## Homo sapiens DNAH3 (Dynein axonemal heavy chain 3)

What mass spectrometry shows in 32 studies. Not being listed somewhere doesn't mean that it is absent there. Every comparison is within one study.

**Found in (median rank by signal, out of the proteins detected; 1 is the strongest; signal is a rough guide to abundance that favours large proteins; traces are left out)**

- BEAS-2B cells [rank 270 of 970 (1 study)]
- metastatic pancreatic ductal adenocarcinoma tumor [rank 1000 of 7000 (1 study)]
- thyroid [rank 720 of 1900 (1 study)]
- sperm [rank 1000 of 3300 (8 studies, middle half 910 to 1300)]
- WaGa cells (Homo sapiens with Merkel cell polyomavirus) [rank 1400 of 4000 (1 study)]
- hepatocytes [rank 1700 of 5200 (2 studies, 1500 to 1800)]
- lymph node [rank 1200 of 2000 (1 study)]
- HSMM-C3 cells [rank 1700 of 4100 (1 study)]
- MKL-1 cells (Homo sapiens with Merkel cell polyomavirus) [rank 1800 of 3900 (1 study)]
- lymphoma cell lines [rank 3200 of 9100 (1 study)]
- RH36 cells [rank 2400 of 4300 (1 study)]
- hepatocyte spheroids [rank 2300 of 3700 (1 study)]
- pluripotent stem cell-derived neurons [rank 2600 of 4100 (1 study)]
- nasal epithelium ALI culture (Homo sapiens with Severe acute respiratory syndrome coronavirus 2) [rank 2700 of 4300 (1 study)]
- nasal epithelium ALI culture [rank 2700 of 4300 (1 study)]
- A673 cells [rank 3300 of 6300 (1 study)]
- trophectoderm-like cells [rank 4200 of 8600 (1 study)]
- RD cells [rank 3500 of 5100 (1 study)]
- stem cell-derived cerebral organoids [rank 3700 of 5600 (1 study)]
- retinal pigment epithelium [rank 4300 of 7100 (1 study)]
- embryonic stem cells [rank 5000 of 9000 (1 study)]
- PANC-1 cells [rank 4100 of 5900 (1 study)]
- embryoid bodies [rank 5200 of 9000 (1 study)]
- foreskin fibroblasts [rank 6200 of 9000 (1 study)]

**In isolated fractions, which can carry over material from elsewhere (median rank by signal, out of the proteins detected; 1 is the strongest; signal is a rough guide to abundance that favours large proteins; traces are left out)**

- MRC-5 cells, membranes [rank 140 of 870 (1 study)]
- MDA-MB-231 cells, mitochondria [rank 250 of 2100 (1 study)]
- naive pluripotent stem cells, chromatin [rank 680 of 5600 (1 study)]
- angular gyrus, sarkosyl-insoluble fraction [rank 880 of 4000 (1 study)]

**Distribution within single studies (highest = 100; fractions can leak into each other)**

- hepatocytes 100, Kupffer cells 9, liver sinusoidal endothelial cells 2, hepatic stellate cells 1

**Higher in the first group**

- human induced pluripotent stem cell-derived retinal pigment epithelium monolayers | 12 h after enzymatic dissociation vs undissociated monolayer | 1.3x (n=3)
- human induced pluripotent stem cell-derived retinal pigment epithelium monolayers | 48 h after enzymatic dissociation vs undissociated monolayer | 1.5x (n=3)

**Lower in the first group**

- esophageal epithelial biopsies from adults | eosinophilic esophagitis vs healthy control | 1.5x (n=10)
- human iPSC-derived cardiomyocytes | day 60 vs day 5 of maturation, cTnC D65A mutant | quantified only in D65A day 5 (n=3)

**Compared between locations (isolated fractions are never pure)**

- Homo sapiens | foreskin fibroblasts vs H9 embryonic stem cells | 1.7x lower (n=3)
- Homo sapiens | foreskin fibroblasts vs HS980 embryonic stem cells | 1.3x lower (n=3)
- Homo sapiens | hepatic stellate cells vs hepatocytes | 61x lower (n=3)
- Homo sapiens | liver sinusoidal endothelial cells vs hepatocytes | 28x lower (n=3)
- human neural stem cells | nucleus vs cytosol | 1.8x higher (n=4)